EMIHUDRAFT_445015 (Superoxide dismutase), Emiliania huxleyi [R1C8U1]

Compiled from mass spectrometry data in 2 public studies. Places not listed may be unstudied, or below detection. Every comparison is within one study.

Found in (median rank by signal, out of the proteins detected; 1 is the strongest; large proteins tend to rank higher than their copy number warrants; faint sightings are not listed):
- cultured cells	no. 1200 of 2300 (2 studies, 850 to 1500)

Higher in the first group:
- Emiliania huxleyi cultures; 100 nM HHQ vs DMSO control: 2.6x (n=4)
- axenic Emiliania huxleyi CCMP2090 cultures; 100 ng/ml HHQ vs DMSO vehicle control: 3.2x (n=4)